## Rattus norvegicus Pard3 – Partitioning defective 3 homolog [Q9Z340]

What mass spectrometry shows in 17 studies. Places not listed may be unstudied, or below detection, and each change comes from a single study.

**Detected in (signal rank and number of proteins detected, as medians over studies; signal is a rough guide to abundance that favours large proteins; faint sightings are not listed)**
• heart primordium [rank 2000 of 7200 (1 study)]
• primitive heart tube [rank 2300 of 7100 (1 study)]
• INS-1 832/13 cells [rank 2100 of 3200 (1 study)]
• kidney [rank 3300 of 7600 (2 studies, 2300 to 4200)]
• cultured neuronal cells [rank 3000 of 6300 (1 study)]
• liver [rank 2400 of 3700 (3 studies, 1400 to 2700)]
• glomerulus [rank 3600 of 6200 (1 study)]
• lung [rank 4100 of 7600 (2 studies, 3300 to 5000)]
• kidney tubules [rank 4100 of 5900 (1 study)]
• bone marrow mesenchymal stromal cells [rank 4600 of 7300 (1 study)]
• hippocampus [rank 5500 of 8500 (2 studies, 5500 to 5600)]
• INS-1E cells [rank 6300 of 10000 (1 study)]

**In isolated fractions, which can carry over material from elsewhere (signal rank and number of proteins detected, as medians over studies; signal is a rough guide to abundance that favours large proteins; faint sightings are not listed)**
• INS-1E cells, nucleus [rank 2500 of 9300 (1 study)]

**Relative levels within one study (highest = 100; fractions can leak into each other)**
• fractions of INS-1E cells: nucleus 100, cytoplasm 17, whole 15, membranes 6

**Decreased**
• membrane-enriched fraction of rat L6 myoblast cell line differentiated into myotubes; 7-day myotubes vs undifferentiated myoblasts: 1.3× (n=3)

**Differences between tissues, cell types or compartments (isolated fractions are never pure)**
• Rattus norvegicus INS-1E cells; nucleus vs total lysate: 6.4× higher (n=3)

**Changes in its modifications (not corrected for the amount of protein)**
• S1259 phosphorylation (Q9Z340): differentiated rat L6 myotubes; hyperosmotic stress vs untreated: 2.6× higher (n=3)
• S156 phosphorylation (Q9Z340): differentiated rat L6 myotubes; DNP vs untreated: quantified only in DNP (n=4)
• S156 phosphorylation (Q9Z340): differentiated rat L6 myotubes; aripiprazole vs untreated: 4.3× higher (n=4)
• S924 phosphorylation (Q9Z340): differentiated rat L6 myotubes; hyperosmotic stress vs untreated: 2.4× higher (n=3)
• T579 phosphorylation (Q9Z340): rat cardiac cells in an in vitro model of myocardial hypertrophy and fibrosis; myocardial hypertrophy and fibrosis model vs control: 2.2× lower (n=3)